**Destrin (DSTN) in Homo sapiens [P60981] (entries 1 to 268 of 1344)**

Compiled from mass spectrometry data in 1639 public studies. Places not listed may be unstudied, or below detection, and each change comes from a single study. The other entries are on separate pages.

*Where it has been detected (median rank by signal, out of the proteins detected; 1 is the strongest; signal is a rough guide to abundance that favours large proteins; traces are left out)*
- gingival fibroblasts (Homo sapiens with Human alphaherpesvirus 1)	no. 33 of 5200 (1 study)
- SNU-423 cells	no. 60 of 6600 (1 study)
- HFFF-TERT fibroblasts (Homo sapiens with human cytomegalovirus)	no. 65 of 5800 (1 study)
- neuroepithelial stem cells	no. 51 of 3200 (1 study)
- olfactory neuroepithelial cells	no. 49 of 2900 (1 study)
- iPSC-derived astrocytes (Homo sapiens with JC polyomavirus)	no. 79 of 7600 (1 study)
- epidermis of skin equivalent	no. 62 of 3700 (1 study)
- femoral artery	no. 65 of 3600 (1 study)
- thoracic aorta	no. 93 of 6800 (1 study)
- infrarenal aorta	no. 55 of 2300 (1 study)
- LX-2 cells	no. 100 of 7300 (2 studies, 99 to 100)
- GAMG cells	no. 120 of 7000 (2 studies, 110 to 120)
- SNU-475 cells	no. 46 of 1000 (1 study)
- prostate cancer organoids	no. 120 of 7100 (1 study)
- iPSC-derived dopaminergic neurons	no. 140 of 8800 (1 study)
- bone marrow mesenchymal progenitor cells	no. 88 of 3500 (1 study)
- anterior lens capsule	no. 120 of 5500 (1 study)
- Panc-1 cells	no. 120 of 5600 (8 studies, middle half 91 to 220)
- SK-BR-3 cells	no. 120 of 5600 (3 studies, 66 to 220)
- AGS cells	no. 120 of 5300 (3 studies, 120 to 200)
- BJ fibroblasts	no. 82 of 2500 (1 study)
- germinal vesicle oocytes	no. 130 of 6000 (1 study)
- SaOS-2 cells	no. 120 of 5400 (2 studies, 110 to 130)
- mesangial cells	no. 140 of 6800 (1 study)
- A549 cells (Homo sapiens with Influenza B virus)	no. 130 of 5300 (1 study)
- cholangiocytes	no. 150 of 7500 (1 study)
- iPSC-derived midbrain dopaminergic neurons	no. 150 of 6800 (2 studies, 99 to 190)
- PANC-1 and stellate cell co-culture	no. 83 of 2200 (1 study)
- 2-cell embryo	no. 140 of 6100 (1 study)
- colon submucosa/wall	no. 100 of 3000 (1 study)
- HFF-1 cells (Homo sapiens with Monkeypox virus)	no. 100 of 3000 (1 study)
- MAST109 cells	no. 170 of 8700 (1 study)
- KCNR cells	no. 180 of 8700 (1 study)
- articular chondrocytes	no. 120 of 4000 (2 studies, 86 to 150)
- BT40 cells	no. 130 of 4600 (1 study)
- SEM cells	no. 180 of 8100 (1 study)
- HFFF2 cells	no. 160 of 6700 (1 study)
- Mast97 cells	no. 180 of 8700 (1 study)
- osteoblasts	no. 170 of 7100 (1 study)
- bone marrow mesenchymal stromal cells	no. 140 of 4800 (2 studies, 120 to 160)
- hTERT RPE-1 cells	no. 180 of 7100 (3 studies, 130 to 440)
- EA.hy926 cells	no. 190 of 7900 (2 studies, 150 to 220)
- HFFF-TERT fibroblasts (Homo sapiens with Vaccinia virus)	no. 180 of 6900 (2 studies, 170 to 200)
- BxPC-3 cells	no. 130 of 3300 (3 studies, 130 to 240)
- OE19 cells	no. 140 of 3200 (1 study)
- HFFF-TERT fibroblasts	no. 200 of 6900 (2 studies, 150 to 250)
- A549-ACE2 cells (Homo sapiens with Severe acute respiratory syndrome-related coronavirus)	no. 180 of 5700 (1 study)
- iPSC-derived endothelial cells	no. 200 of 6700 (1 study)
- skin organoid epidermis	no. 210 of 7100 (1 study)
- melanoma	no. 220 of 7300 (3 studies, 89 to 810)
- cartilage chondrocytes	no. 150 of 3100 (1 study)
- dentate gyrus	no. 190 of 4900 (1 study)
- intestinal epithelial cell monolayers	no. 200 of 5500 (1 study)
- iPSC-derived midbrain progenitor cells	no. 220 of 6700 (1 study)
- telencephalic organoids	no. 210 of 5900 (1 study)
- QH cells	no. 160 of 3500 (1 study)
- NCI-H660 cells	no. 270 of 9500 (1 study)
- cardiac organoids	no. 200 of 5200 (2 studies, 200 to 210)
- fibroblasts (Homo sapiens with Murine respirovirus)	no. 240 of 7300 (1 study)
- meningioma	no. 130 of 2100 (1 study)
- arterial media	no. 74 of 670 (1 study)
- temporal cortex	no. 200 of 4800 (2 studies, 160 to 250)
- keratinocytes	no. 190 of 4100 (6 studies, 59 to 750)
- stem cell-derived cardiomyocyte aggregates	no. 190 of 4000 (1 study)
- neurons	no. 230 of 5800 (1 study)
- aortic valve	no. 190 of 3800 (1 study)
- Hs68 cells	no. 100 of 1200 (1 study)
- EGI-1 cells	no. 240 of 5800 (1 study)
- cancer-associated fibroblasts	no. 250 of 6700 (2 studies, 230 to 280)
- middle temporal gyrus	no. 180 of 3200 (1 study)
- sensorimotor cortex	no. 180 of 3200 (1 study)
- HUVEC-CS cells	no. 240 of 5900 (1 study)
- pancreatic cancer cell lines	no. 190 of 3500 (1 study)
- differentiated neurons	no. 180 of 3200 (1 study)
- HaCaT cells (Homo sapiens with Human alphaherpesvirus 1)	no. 240 of 5800 (1 study)
- aortic smooth muscle cells	no. 230 of 5300 (1 study)
- A549 cells (Homo sapiens with Influenza A virus)	no. 270 of 7100 (4 studies, 100 to 1100)
- alveolar type 2 epithelial cells	no. 170 of 2600 (1 study)
- left atrium	no. 240 of 5300 (1 study)
- double-positive cells	no. 250 of 5800 (1 study)
- SNU-387 cells	no. 260 of 6300 (2 studies, 210 to 310)
- jejunal enteroids	no. 270 of 6700 (1 study)
- K029A cells	no. 270 of 6600 (1 study)
- hepatic stellate cells	no. 270 of 6400 (1 study)
- foreskin fibroblasts	no. 180 of 3000 (3 studies, 180 to 350)
- low-grade serous ovarian carcinoma cell lines	no. 250 of 5500 (1 study)
- OE33 cells	no. 230 of 4600 (2 studies, 85 to 380)
- organotypic epidermis	no. 280 of 6700 (1 study)
- dorsolateral prefrontal cortex	no. 180 of 2800 (1 study)
- LS1034 cells	no. 310 of 7900 (1 study)
- synovial membrane	no. 290 of 7000 (1 study)
- A549 cells	no. 270 of 6200 (32 studies, middle half 180 to 360)
- bone marrow stromal cells	no. 180 of 2800 (2 studies, 130 to 240)
- luminal progenitor cells	no. 270 of 5800 (1 study)
- HFF-1 cells	no. 240 of 4700 (4 studies, 95 to 650)
- dental pulp stem cells	no. 240 of 4400 (1 study)
- skeletal muscle myotubes	no. 210 of 3400 (2 studies, 74 to 350)
- JHOC-5 cells	no. 300 of 6900 (2 studies, 280 to 320)
- DKFZ-BT40 cells	no. 270 of 5600 (1 study)
- tumor interstitial fluid	no. 140 of 1400 (2 studies, 130 to 140)
- BJ-5ta cells	no. 300 of 6400 (1 study)
- neural stem cells	no. 340 of 8400 (2 studies, 290 to 380)
- LN-18 cells	no. 180 of 2300 (1 study)
- fibroblasts (Homo sapiens with human cytomegalovirus)	no. 300 of 6600 (1 study)
- placenta barrier model	no. 320 of 7000 (1 study)
- rectal cancer	no. 240 of 4000 (1 study)
- Purkinje cells	no. 220 of 3400 (1 study)
- A-498 cells	no. 280 of 5300 (2 studies, 270 to 300)
- synovial fibroblasts	no. 180 of 2200 (3 studies, 93 to 540)
- dermal fibroblasts	no. 280 of 5300 (10 studies, middle half 190 to 420)
- cytotrophoblast progenitor cells	no. 210 of 2900 (1 study)
- prostate	no. 200 of 2500 (5 studies, 52 to 800)
- RCC4 cells	no. 310 of 6300 (1 study)
- fibroblasts	no. 300 of 5700 (6 studies, 59 to 770)
- A549 cells (Homo sapiens with Human adenovirus C serotype 5)	no. 300 of 5600 (1 study)
- A549 cells (Homo sapiens with Simian adenovirus Y25 with Severe acute respiratory syndrome coronavirus 2)	no. 320 of 6400 (1 study)
- substantia nigra	no. 230 of 3200 (4 studies, 190 to 490)
- A549 cells (Homo sapiens with Severe acute respiratory syndrome coronavirus 2)	no. 260 of 4100 (4 studies, 160 to 590)
- HEK293A cells	no. 270 of 4400 (1 study)
- liver endothelial cells	no. 370 of 8400 (1 study)
- gastric tumor stroma	no. 160 of 1500 (1 study)
- Huh7 cells (Homo sapiens with Zika virus)	no. 170 of 1800 (1 study)
- HMy2.C1R cells	no. 360 of 7700 (1 study)
- osteosarcoma cells	no. 340 of 7100 (1 study)
- QBI-293 cells	no. 340 of 7000 (1 study)
- pancreatic cancer cells	no. 320 of 6300 (3 studies, 280 to 1700)
- SK-MEL-2 cells	no. 330 of 6600 (1 study)
- MFM223 and MDA-MB-231 cells	no. 340 of 6900 (1 study)
- hepatic progenitor cells	no. 240 of 3400 (1 study)
- HMEC-1 cells	no. 240 of 3300 (1 study)
- U251 cells	no. 300 of 5400 (3 studies, 270 to 300)
- iPSC-derived myoblasts	no. 310 of 5700 (1 study)
- HT-29 cells	no. 350 of 7100 (6 studies, 260 to 950)
- SK-MEL-147 cells	no. 370 of 8000 (1 study)
- NCI-H1650 cells	no. 240 of 3300 (1 study)
- BeWo b30 cells	no. 270 of 4000 (1 study)
- blood platelets	no. 210 of 2600 (4 studies, 99 to 320)
- ECRF24 cells	no. 240 of 3300 (1 study)
- cardiac endothelial cells	no. 390 of 8400 (1 study)
- head and neck squamous cell carcinoma tumor	no. 410 of 9200 (1 study)
- brain endothelial cells	no. 400 of 8500 (1 study)
- carotid artery	no. 150 of 1200 (2 studies)
- lens	no. 130 of 880 (2 studies)
- blastocyst	no. 330 of 5800 (1 study)
- HUVEC	no. 340 of 6000 (7 studies, 250 to 990)
- skin fibroblasts	no. 280 of 4100 (7 studies, 140 to 1400)
- iPSC-derived astrocytes	no. 360 of 6800 (4 studies, 190 to 1100)
- tear fluid	no. 220 of 2400 (7 studies, 170 to 310)
- teratoma	no. 260 of 3400 (1 study)
- bronchial epithelial cells (Homo sapiens with Severe acute respiratory syndrome coronavirus 2)	no. 320 of 5400 (1 study)
- HBEC3-KT cells	no. 300 of 4600 (1 study)
- lung adenocarcinoma cells	no. 330 of 5600 (3 studies, 82 to 390)
- BT-474 cells	no. 340 of 5800 (4 studies, 58 to 1400)
- MD55A3 cells	no. 390 of 7700 (1 study)
- pancreatic duct-like organoids	no. 320 of 5200 (2 studies)
- WM239A cells	no. 380 of 7200 (1 study)
- amygdala	no. 190 of 1700 (1 study)
- uterosacral ligament	no. 130 of 870 (1 study)
- SiHa cells (Homo sapiens with Human papillomavirus type 16)	no. 280 of 3900 (1 study)
- pancreatic tumor	no. 330 of 5100 (4 studies, 180 to 420)
- Huh7 cells (Homo sapiens with Poliovirus)	no. 190 of 1800 (1 study)
- lung endothelial cells	no. 420 of 8500 (1 study)
- SW1990 cells	no. 380 of 7000 (1 study)
- transplanted colon organoids	no. 320 of 4700 (1 study)
- pancreatic stellate cells	no. 240 of 2600 (2 studies, 76 to 400)
- H441 cells	no. 400 of 7600 (3 studies, 300 to 820)
- intestinal organoid monolayers (Homo sapiens with microbial community)	no. 370 of 6300 (1 study)
- LS180 cells	no. 490 of 11000 (1 study)
- A549-hACE2 cells (Homo sapiens with Severe acute respiratory syndrome coronavirus 2)	no. 380 of 6700 (1 study)
- CFPAC-1 cells	no. 220 of 2200 (2 studies)
- AC16 cells	no. 380 of 6500 (2 studies, 360 to 390)
- NCI-H292 cells	no. 360 of 6000 (1 study)
- trophectoderm-like cells	no. 440 of 8600 (1 study)
- A549-hACE2 cells	no. 390 of 6700 (1 study)
- liver metastasis	no. 400 of 7000 (1 study)
- bronchial epithelial cells (Homo sapiens with Severe acute respiratory syndrome-related coronavirus)	no. 350 of 5400 (1 study)
- prostate tumor xenograft	no. 190 of 1500 (1 study)
- right atrium	no. 350 of 5200 (2 studies, 300 to 390)
- carotid atherosclerotic plaque	no. 260 of 3000 (2 studies, 120 to 410)
- mammary epithelial and breast cancer cell lines	no. 320 of 4300 (1 study)
- coronary artery	no. 140 of 880 (1 study)
- A375R cells	no. 360 of 5600 (1 study)
- T47D cells	no. 320 of 4300 (8 studies, middle half 210 to 520)
- Tig120 fibroblasts	no. 280 of 3500 (1 study)
- induced neurons	no. 370 of 5900 (5 studies, 330 to 2100)
- BE(2)-C cells	no. 360 of 5400 (2 studies, 320 to 390)
- N/TERT keratinocytes	no. 330 of 4700 (1 study)
- cultured breast cell line	no. 410 of 6900 (1 study)
- brainstem	no. 310 of 4000 (1 study)
- adipose-derived stem cells	no. 270 of 3100 (1 study)
- MRC-5 cells	no. 290 of 3500 (3 studies, 220 to 400)
- jejunal mucosa	no. 400 of 6400 (1 study)
- valve interstitial cells	no. 440 of 7600 (1 study)
- retina	no. 320 of 4100 (2 studies, 280 to 360)
- glioma stem cells	no. 420 of 7000 (3 studies, 370 to 1000)
- LPS141 cells	no. 410 of 6600 (1 study)
- OMM2.5 cells	no. 290 of 3400 (1 study)
- Capan-2 cells	no. 250 of 2400 (3 studies, 220 to 380)
- left ventricle	no. 360 of 5000 (5 studies, 240 to 600)
- Caki-2 cells	no. 230 of 2100 (2 studies, 180 to 280)
- colon mucosa	no. 310 of 3700 (4 studies, 190 to 320)
- hippocampal graft (Homo sapiens with Mus musculus)	no. 450 of 7600 (1 study)
- colorectal tumor	no. 330 of 4000 (5 studies, 260 to 460)
- HCC1937 cells	no. 330 of 4100 (1 study)
- cardiac fibroblasts	no. 290 of 3200 (2 studies, 120 to 470)
- PSN1 cells	no. 490 of 8900 (1 study)
- Merkel cell carcinoma xenograft tumor (Homo sapiens with Mus musculus)	no. 540 of 11000 (1 study)
- SW480 cells	no. 420 of 6500 (9 studies, middle half 350 to 770)
- HPDE cells	no. 260 of 2500 (1 study)
- LM2 cells	no. 450 of 7400 (1 study)
- kidney endothelial cells	no. 490 of 8500 (1 study)
- right ventricle myocardium	no. 270 of 2600 (1 study)
- endothelial colony forming cells	no. 480 of 8300 (1 study)
- MRC-5 cells (Homo sapiens with Simian adenovirus Y25 with Severe acute respiratory syndrome coronavirus 2)	no. 410 of 5900 (1 study)
- blood outgrowth endothelial cells	no. 480 of 8300 (1 study)
- SCaBER cells	no. 390 of 5400 (1 study)
- RPE1 cells	no. 290 of 3000 (6 studies, 110 to 880)
- myocardium	no. 280 of 2800 (1 study)
- pluripotent stem cells	no. 400 of 5600 (1 study)
- occipital artery	no. 350 of 4200 (1 study)
- left ventricle myocardium	no. 280 of 2700 (3 studies, 200 to 430)
- mesenchymal stem cells	no. 370 of 4800 (4 studies, 200 to 610)
- amnion	no. 250 of 2100 (1 study)
- interventricular septum	no. 400 of 5400 (1 study)
- tumor pericytes	no. 410 of 5600 (1 study)
- Hs 766T cells	no. 270 of 2400 (2 studies, 230 to 310)
- OV81.2 cells	no. 470 of 7200 (1 study)
- H1299 cells	no. 470 of 7300 (3 studies, 160 to 600)
- NIH:OVCAR-3 cells	no. 390 of 4900 (1 study)
- LGG275 astrocytoma cells	no. 400 of 5300 (1 study)
- bronchial epithelial cells	no. 380 of 4600 (2 studies, 300 to 460)
- HT-1080 cells	no. 390 of 5000 (5 studies, 270 to 830)
- hepatocyte-like cells	no. 320 of 3300 (1 study)
- BLM cells	no. 490 of 7700 (1 study)
- brown adipocytes	no. 310 of 3100 (1 study)
- SK-N-BE(2)-C cells	no. 390 of 4700 (1 study)
- platelets	no. 310 of 3100 (7 studies, 160 to 850)
- RERF-LC-KJ cells	no. 320 of 3300 (1 study)
- menstrual blood-derived mesenchymal stem cells	no. 200 of 1300 (1 study)
- brain organoids (Homo sapiens with Oropouche virus)	no. 410 of 5200 (1 study)
- CaOV3 cells	no. 400 of 5000 (1 study)
- KGN cells	no. 360 of 4100 (3 studies, 330 to 430)
- neural progenitor cells	no. 430 of 5700 (5 studies, 350 to 770)
- HK-2 cells	no. 390 of 4600 (2 studies, 300 to 470)
- WI-38 cells	no. 290 of 2500 (1 study)
- 1321N1 cells	no. 590 of 11000 (1 study)
- ARPE-19 cells	no. 460 of 6600 (2 studies, 240 to 690)
- Flp-In 293 cells	no. 500 of 7700 (1 study)
- aortic endothelial cells	no. 450 of 6100 (2 studies, 400 to 500)
- testicular peritubular cells	no. 290 of 2600 (2 studies, 280 to 300)
- HPAF-II cells	no. 300 of 2700 (3 studies, 290 to 410)
- enteroids	no. 460 of 6300 (1 study)
- HaCaT cells	no. 280 of 2300 (10 studies, middle half 250 to 380)
- LS174T cells	no. 400 of 4700 (2 studies, 330 to 470)
- SW620 cells	no. 420 of 5000 (6 studies, 270 to 970)
- iPSC-derived cardiomyocytes	no. 400 of 4600 (8 studies, middle half 310 to 490)
- HGEK-16 gingival keratinocytes (Homo sapiens with Aggregatibacter actinomycetemcomitans)	no. 340 of 3300 (1 study)
- kidney tubular epithelial cells	no. 560 of 9200 (1 study)
- CD4+CCR6+ T cells	no. 420 of 5000 (1 study)
- A549-ACE2 cells (Homo sapiens with Severe acute respiratory syndrome coronavirus 2)	no. 450 of 5700 (3 studies, 220 to 790)
- DAOY cells	no. 460 of 5900 (2 studies, 430 to 480)
- MCF10A cells	no. 400 of 4500 (10 studies, middle half 280 to 570)
- glioblastoma	no. 350 of 3400 (8 studies, middle half 250 to 450)
- Huh7 cells	no. 490 of 6900 (13 studies, middle half 440 to 720)
- colon cancer cells	no. 460 of 6100 (1 study)
- nasal epithelium ALI culture	no. 390 of 4300 (1 study)
- HPNE cells	no. 420 of 4900 (1 study)
- cortical neurons	no. 280 of 2200 (1 study)